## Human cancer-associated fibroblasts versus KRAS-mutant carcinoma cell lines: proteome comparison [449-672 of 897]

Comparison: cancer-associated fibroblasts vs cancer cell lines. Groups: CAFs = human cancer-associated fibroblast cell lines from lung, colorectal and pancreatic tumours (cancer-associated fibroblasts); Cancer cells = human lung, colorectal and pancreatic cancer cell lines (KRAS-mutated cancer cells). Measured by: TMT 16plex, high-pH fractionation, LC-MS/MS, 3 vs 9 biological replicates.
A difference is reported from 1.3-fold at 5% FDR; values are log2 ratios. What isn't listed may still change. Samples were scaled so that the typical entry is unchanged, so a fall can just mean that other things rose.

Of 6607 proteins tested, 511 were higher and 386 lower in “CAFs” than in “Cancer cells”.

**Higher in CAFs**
IKBIP (Inhibitor of nuclear factor kappa-B kinase-interacting protein): +2.0, 3/3 agree; WRAP73 (WD repeat-containing protein WRAP73): +2.0, 3/3 agree; SORBS3 (Vinexin): +2.0, 3/3 agree; CALU (Calumenin): +2.0, 3/3 agree; SLC30A1 (Proton-coupled zinc antiporter SLC30A1): +2.0, 3/3 agree; MYH16 (Putative uncharacterized protein MYH16): +2.0, 3/3 agree; TAOK2 (Serine/threonine-protein kinase TAO2): +2.0, 3/3 agree; MYH9 (Myosin-9): +2.0, 3/3 agree; MAP1LC3B (Microtubule-associated protein 1 light chain 3 beta): +2.0, 3/3 agree; SGTB (Small glutamine-rich tetratricopeptide repeat-containing protein beta): +2.0, 3/3 agree; PPIC (Peptidyl-prolyl cis-trans isomerase C): +2.0, 3/3 agree; FKBP9 (Peptidyl-prolyl cis-trans isomerase FKBP9): +1.9, 3/3 agree; TRAPPC11 (Trafficking protein particle complex subunit 11): +1.9, 3/3 agree; CYGB (Cytoglobin): +1.9, 3/3 agree; ANO10 (Anoctamin-10): +1.9, 3/3 agree; ABL1 (Tyrosine-protein kinase ABL1): +1.9, 3/3 agree; SCARB2 (Lysosome membrane protein 2): +1.9, 3/3 agree; CHPF2 (Chondroitin sulfate glucuronyltransferase): +1.9, 3/3 agree; FAM219A (Protein FAM219A): +1.9, 3/3 agree; PRKCA (Protein kinase C alpha type): +1.9, 3/3 agree.
MTCL1 (Microtubule cross-linking factor 1): +1.9, 3/3 agree; AGA (N(4)-(beta-N-acetylglucosaminyl)-L-asparaginase): +1.9, 3/3 agree; GPSM1 (G-protein-signaling modulator 1): +1.9, 3/3 agree; ARHGEF17 (Rho guanine nucleotide exchange factor 17): +1.9, 3/3 agree; SH3BGRL3 (SH3 domain-binding glutamic acid-rich-like protein 3): +1.9, 3/3 agree; ACOX3 (Peroxisomal acyl-coenzyme A oxidase 3): +1.9, 3/3 agree; P3H2 (Prolyl 3-hydroxylase 2): +1.9, 3/3 agree; SEC22B (Vesicle-trafficking protein SEC22b): +1.9, 3/3 agree; ERGIC1 (Endoplasmic reticulum-Golgi intermediate compartment protein 1): +1.8, 3/3 agree; GLT8D1 (Glycosyltransferase 8 domain-containing protein 1): +1.8, 3/3 agree; PHLDB1 (Pleckstrin homology-like domain family B member 1): +1.8, 3/3 agree; AFAP1 (Actin filament-associated protein 1): +1.8, 3/3 agree; CLN5 (Bis(monoacylglycero)phosphate synthase CLN5): +1.8, 3/3 agree; GLMP (Glycosylated lysosomal membrane protein): +1.8, 3/3 agree; YIF1B (Protein YIF1B): +1.8, 3/3 agree; GBE1 (1,4-alpha-glucan-branching enzyme): +1.8, 3/3 agree; FADS3 (Fatty acid desaturase 3): +1.8, 3/3 agree; APPL2 (DCC-interacting protein 13-beta): +1.8, 3/3 agree; TUBB6 (Tubulin beta-6 chain): +1.8, 3/3 agree; SEC31A (Protein transport protein Sec31A): +1.8, 3/3 agree.
IGF2R (Cation-independent mannose-6-phosphate receptor): +1.8, 3/3 agree; MYDGF (Myeloid-derived growth factor): +1.8, 3/3 agree; RAB23 (Ras-related protein Rab-23): +1.8, 3/3 agree; EXT1 (Exostosin-1): +1.8, 3/3 agree; ARFGAP3 (ADP-ribosylation factor GTPase-activating protein 3): +1.8, 3/3 agree; CNN2 (Calponin-2): +1.8, 3/3 agree; SMURF2 (E3 ubiquitin-protein ligase SMURF2): +1.8, 3/3 agree; CNPY4 (Protein canopy homolog 4): +1.8, 3/3 agree; ARHGAP10 (Rho GTPase-activating protein 10): +1.7, 3/3 agree; CD63 (CD63 antigen): +1.7, 3/3 agree; SIL1 (Nucleotide exchange factor SIL1): +1.7, 3/3 agree; LUZP1 (Leucine zipper protein 1): +1.7, 3/3 agree; LMF2 (Lipase maturation factor 2): +1.7, 3/3 agree; SUN2 (SUN domain-containing protein 2): +1.7, 3/3 agree; ACTN1 (Alpha-actinin-1): +1.7, 3/3 agree; UGGT2 (UDP-glucose:glycoprotein glucosyltransferase 2): +1.7, 3/3 agree; POFUT2 (GDP-fucose protein O-fucosyltransferase 2): +1.7, 3/3 agree; PLD3 (5'-3' exonuclease PLD3): +1.7, 3/3 agree; EPG5 (Ectopic P granules protein 5 homolog): +1.7, 3/3 agree; ECE1 (Endothelin-converting enzyme 1): +1.7, 3/3 agree.
PLXNA3 (Plexin-A3): +1.7, 3/3 agree; SEPTIN11 (Septin-11): +1.6, 3/3 agree; SIPA1L1 (Signal-induced proliferation-associated 1-like protein 1): +1.6, 3/3 agree; PLOD3 (Multifunctional procollagen lysine hydroxylase and glycosyltransferase LH3): +1.6, 3/3 agree; PIP4P2 (Type 2 phosphatidylinositol 4,5-bisphosphate 4-phosphatase): +1.6, 3/3 agree; SLC30A5 (Proton-coupled zinc antiporter SLC30A5): +1.6, 3/3 agree; SENP6 (Sentrin-specific protease 6): +1.6, 3/3 agree; POGLUT1 (Protein O-glucosyltransferase 1): +1.6, 3/3 agree; DEGS1 (Sphingolipid delta(4)-desaturase DES1): +1.6, 3/3 agree; MAPK3 (Mitogen-activated protein kinase 3): +1.6, 3/3 agree; RABAC1 (Prenylated Rab acceptor protein 1): +1.6, 3/3 agree; TMTC3 (Protein O-mannosyl-transferase TMTC3): +1.6, 3/3 agree; NPTN (Neuroplastin): +1.6, 3/3 agree; PPP1R12C (Protein phosphatase 1 regulatory subunit 12C): +1.6, 3/3 agree; MYL12B (Myosin regulatory light chain 12B): +1.6, 3/3 agree; LRPAP1 (Alpha-2-macroglobulin receptor-associated protein): +1.6, 3/3 agree; CSRP1 (Cysteine and glycine-rich protein 1): +1.6, 3/3 agree; KHDRBS3 (KH domain-containing, RNA-binding, signal transduction-associated protein 3): +1.6, 3/3 agree; SEC23A (Protein transport protein Sec23A): +1.6, 3/3 agree; EVI5 (Ecotropic viral integration site 5 protein homolog): +1.6, 3/3 agree.
YIPF5 (Protein YIPF5): +1.6, 3/3 agree; UACA (Uveal autoantigen with coiled-coil domains and ankyrin repeats): +1.5, 3/3 agree; NAGK (N-acetyl-D-glucosamine kinase): +1.5, 3/3 agree; ACTB (Actin, cytoplasmic 1): +1.5, 3/3 agree; TOM1 (Target of Myb1 membrane trafficking protein): +1.5, 3/3 agree; ARL6IP5 (PRA1 family protein 3): +1.5, 3/3 agree; UGCG (Ceramide glucosyltransferase): +1.5, 3/3 agree; SLC39A7 (Zinc transporter SLC39A7): +1.5, 3/3 agree; ERLEC1 (Endoplasmic reticulum lectin 1): +1.5, 3/3 agree; GNAI2 (Guanine nucleotide-binding protein G(i) subunit alpha-2): +1.5, 3/3 agree; STAT6 (Signal transducer and activator of transcription 6): +1.5, 3/3 agree; WDR1 (WD repeat-containing protein 1): +1.5, 3/3 agree; CRELD2 (Protein disulfide isomerase CRELD2): +1.5, 3/3 agree; GIT2 (ARF GTPase-activating protein GIT2): +1.5, 3/3 agree; ASAP1 (Arf-GAP with SH3 domain, ANK repeat and PH domain-containing protein 1): +1.5, 3/3 agree; GLB1 (Beta-galactosidase): +1.5, 3/3 agree; PGM3 (Phosphoacetylglucosamine mutase): +1.5, 3/3 agree; RSU1 (Ras suppressor protein 1): +1.5, 3/3 agree; ANTXR1 (Anthrax toxin receptor 1): +1.5, 3/3 agree; CORO1C (Coronin-1C): +1.5, 3/3 agree.
TXNDC5 (Thioredoxin domain-containing protein 5): +1.5, 3/3 agree; NEK7 (Serine/threonine-protein kinase Nek7): +1.5, 3/3 agree; CTTNBP2NL (CTTNBP2 N-terminal-like protein): +1.5, 3/3 agree; COPS7A (COP9 signalosome complex subunit 7a): +1.5, 3/3 agree; NUCB2 (Nucleobindin-2): +1.5, 3/3 agree; STAT2 (Signal transducer and activator of transcription 2): +1.5, 3/3 agree; CDK17 (Cyclin-dependent kinase 17): +1.4, 3/3 agree; LIMS1 (LIM and senescent cell antigen-like-containing domain protein 1): +1.4, 3/3 agree; MYO1C (Unconventional myosin-Ic): +1.4, 3/3 agree; RAP1GDS1 (Rap1 GTPase-GDP dissociation stimulator 1): +1.4, 3/3 agree; MAGED1 (Melanoma-associated antigen D1): +1.4, 3/3 agree; NPC1 (NPC intracellular cholesterol transporter 1): +1.4, 3/3 agree.

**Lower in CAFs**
ISY1 (Pre-mRNA-splicing factor ISY1 homolog): -1.1, 3/3 agree; CENPN (Centromere protein N): -1.1, 3/3 agree; ORC3 (Origin recognition complex subunit 3): -1.1, 3/3 agree; GTF2H1 (General transcription factor IIH subunit 1): -1.1, 3/3 agree; SLIRP (SRA stem-loop-interacting RNA-binding protein, mitochondrial): -1.1, 3/3 agree; GET4 (Golgi to ER traffic protein 4 homolog): -1.1, 3/3 agree; RMND5A (E3 ubiquitin-protein transferase RMND5A): -1.1, 3/3 agree; DDX39A (ATP-dependent RNA helicase DDX39A): -1.1, 3/3 agree; HSPA14 (Heat shock 70 kDa protein 14): -1.1, 3/3 agree; EHMT2 (Histone-lysine N-methyltransferase EHMT2): -1.1, 3/3 agree; BUD13 (BUD13 homolog): -1.1, 3/3 agree; BOP1 (Ribosome biogenesis protein BOP1): -1.1, 3/3 agree; GART (Trifunctional purine biosynthetic protein adenosine-3): -1.0, 3/3 agree; EMG1 (Ribosomal RNA small subunit methyltransferase NEP1): -1.0, 3/3 agree; GMPS (GMP synthase [glutamine-hydrolyzing]): -1.0, 3/3 agree; PAXBP1 (PAX3- and PAX7-binding protein 1): -1.0, 3/3 agree; PPP6R3 (Serine/threonine-protein phosphatase 6 regulatory subunit 3): -1.0, 3/3 agree; DCAF1 (DDB1- and CUL4-associated factor 1): -1.0, 3/3 agree; PUS1 (Pseudouridylate synthase 1 homolog): -1.0, 3/3 agree; GRWD1 (Glutamate-rich WD repeat-containing protein 1): -1.0, 3/3 agree; RCOR1 (REST corepressor 1): -1.0, 3/3 agree; CNNM3 (Metal transporter CNNM3): -1.0, 3/3 agree; NIFK (MKI67 FHA domain-interacting nucleolar phosphoprotein): -1.0, 3/3 agree; RFC2 (Replication factor C subunit 2): -1.0, 3/3 agree; BRD8 (Bromodomain-containing protein 8): -1.0, 3/3 agree; DHFR (Dihydrofolate reductase): -1.0, 3/3 agree; SLC25A13 (Electrogenic aspartate/glutamate antiporter SLC25A13, mitochondrial): -1.0, 3/3 agree; GTF3C3 (General transcription factor 3C polypeptide 3): -1.0, 3/3 agree.
SLC25A17 (Peroxisomal membrane protein PMP34): -1.0, 3/3 agree; KNOP1 (Lysine-rich nucleolar protein 1): -1.0, 3/3 agree; POLR2H (DNA-directed RNA polymerases I, II, and III subunit RPABC3): -1.0, 3/3 agree; LUC7L3 (Luc7-like protein 3): -1.0, 3/3 agree; TOMM5 (Mitochondrial import receptor subunit TOM5 homolog): -1.0, 3/3 agree; TRAP1 (Heat shock protein 75 kDa, mitochondrial): -1.0, 3/3 agree; TOMM34 (Mitochondrial import receptor subunit TOM34): -1.0, 3/3 agree; NCAPG2 (Condensin-2 complex subunit G2): -1.0, 3/3 agree; CCDC137 (Coiled-coil domain-containing protein 137): -1.0, 3/3 agree; HAT1 (Histone acetyltransferase type B catalytic subunit): -1.0, 3/3 agree; DIDO1 (Death-inducer obliterator 1): -1.0, 3/3 agree; NXT1 (NTF2-related export protein 1): -1.0, 3/3 agree; MTPAP (Poly(A) RNA polymerase, mitochondrial): -1.0, 3/3 agree; RTF2 (Replication termination factor 2): -1.0, 3/3 agree; RFC4 (Replication factor C subunit 4): -1.0, 3/3 agree; RPRD1B (Regulation of nuclear pre-mRNA domain-containing protein 1B): -1.0, 3/3 agree; RUVBL2 (RuvB-like 2): -1.0, 3/3 agree; DDX10 (Probable ATP-dependent RNA helicase DDX10): -1.0, 3/3 agree; MSH2 (DNA mismatch repair protein Msh2): -1.0, 3/3 agree; RFC5 (Replication factor C subunit 5): -1.0, 3/3 agree; THOC2 (THO complex subunit 2): -1.0, 3/3 agree; HEATR1 (HEAT repeat-containing protein 1): -1.0, 3/3 agree; HSPE1 (10 kDa heat shock protein, mitochondrial): -1.0, 3/3 agree; CWC22 (Pre-mRNA-splicing factor CWC22 homolog): -1.0, 3/3 agree; ANP32A (Acidic leucine-rich nuclear phosphoprotein 32 family member A): -1.0, 3/3 agree; NCBP1 (Nuclear cap-binding protein subunit 1): -1.0, 3/3 agree; KRR1 (KRR1 small subunit processome component homolog): -1.0, 3/3 agree; U2SURP (U2 snRNP-associated SURP motif-containing protein): -0.9, 3/3 agree.
METTL5 (rRNA N(6)-adenosine-methyltransferase METTL5): -0.9, 3/3 agree; CEBPZ (CCAAT/enhancer-binding protein zeta): -0.9, 3/3 agree; C9orf40 (Uncharacterized protein C9orf40): -0.9, 3/3 agree; RUVBL1 (RuvB-like 1): -0.9, 3/3 agree; UTP15 (U3 small nucleolar RNA-associated protein 15 homolog): -0.9, 3/3 agree; KARS1 (Lysine--tRNA ligase): -0.9, 3/3 agree; TRUB2 (Pseudouridylate synthase TRUB2, mitochondrial): -0.9, 3/3 agree; CHD4 (Chromodomain-helicase-DNA-binding protein 4): -0.9, 3/3 agree; NABP2 (SOSS complex subunit B1): -0.9, 3/3 agree; DHX8 (ATP-dependent RNA helicase DHX8): -0.9, 3/3 agree; TMPO (Lamina-associated polypeptide 2, isoform alpha): -0.9, 3/3 agree; THAP12 (52 kDa repressor of the inhibitor of the protein kinase): -0.9, 3/3 agree; NASP (Nuclear autoantigenic sperm protein): -0.9, 3/3 agree; PDS5A (Sister chromatid cohesion protein PDS5 homolog A): -0.9, 3/3 agree; SMC3 (Structural maintenance of chromosomes protein 3): -0.9, 3/3 agree; XAB2 (Pre-mRNA-splicing factor SYF1): -0.9, 3/3 agree; BCCIP (BRCA2 and CDKN1A-interacting protein): -0.9, 3/3 agree; GTF3C1 (General transcription factor 3C polypeptide 1): -0.9, 3/3 agree; SUB1 (Activated RNA polymerase II transcriptional coactivator p15): -0.9, 3/3 agree; DDX41 (Probable ATP-dependent RNA helicase DDX41): -0.9, 3/3 agree; RFC3 (Replication factor C subunit 3): -0.9, 3/3 agree; TARS2 (Threonine--tRNA ligase, mitochondrial): -0.9, 3/3 agree; VPS72 (Vacuolar protein sorting-associated protein 72 homolog): -0.9, 3/3 agree; CSTF2 (Cleavage stimulation factor subunit 2): -0.9, 3/3 agree; CNOT6L (CCR4-NOT transcription complex subunit 6-like): -0.9, 3/3 agree; KIF21A (Kinesin-like protein KIF21A): -0.9, 3/3 agree; USP39 (Ubiquitin carboxyl-terminal hydrolase 39): -0.9, 3/3 agree; HDGF (Hepatoma-derived growth factor): -0.9, 3/3 agree.
DDX5 (Probable ATP-dependent RNA helicase DDX5): -0.9, 3/3 agree; SIN3A (Paired amphipathic helix protein Sin3a): -0.9, 3/3 agree; TRIR (Telomerase RNA component interacting RNase): -0.9, 3/3 agree; SNRNP40 (U5 small nuclear ribonucleoprotein 40 kDa protein): -0.9, 3/3 agree; PES1 (Pescadillo homolog): -0.9, 3/3 agree; SYMPK (Symplekin): -0.9, 3/3 agree; TRUB1 (Pseudouridylate synthase TRUB1): -0.9, 3/3 agree; ZNF384 (Zinc finger protein 384): -0.9, 3/3 agree; KAT7 (Histone acetyltransferase KAT7): -0.9, 3/3 agree; FASTKD2 (FAST kinase domain-containing protein 2, mitochondrial): -0.9, 3/3 agree; THOC7 (THO complex subunit 7): -0.9, 3/3 agree; SLC25A10 (Mitochondrial dicarboxylate carrier): -0.9, 3/3 agree; DEK (Protein DEK): -0.9, 3/3 agree; SNRPD2 (Small nuclear ribonucleoprotein Sm D2): -0.9, 3/3 agree; RAD21 (Double-strand-break repair protein rad21 homolog): -0.9, 3/3 agree; EIF4A3 (Eukaryotic initiation factor 4A-III): -0.9, 3/3 agree; CLP1 (Polyribonucleotide 5'-hydroxyl-kinase Clp1): -0.9, 3/3 agree; PNN (Pinin): -0.9, 3/3 agree; WDR43 (WD repeat-containing protein 43): -0.8, 3/3 agree; SAFB (Scaffold attachment factor B1): -0.8, 3/3 agree; DNTTIP1 (Deoxynucleotidyltransferase terminal-interacting protein 1): -0.8, 3/3 agree; LSM14B (Protein LSM14 homolog B): -0.8, 3/3 agree; TRMT10C (tRNA methyltransferase 10 homolog C): -0.8, 3/3 agree; PAFAH1B3 (Platelet-activating factor acetylhydrolase IB subunit alpha1): -0.8, 3/3 agree; GCFC2 (Intron Large complex component GCFC2): -0.8, 3/3 agree; SNRNP200 (U5 small nuclear ribonucleoprotein 200 kDa helicase): -0.8, 3/3 agree; TTI1 (TELO2-interacting protein 1 homolog): -0.8, 3/3 agree; BAG6 (Large proline-rich protein BAG6): -0.8, 3/3 agree.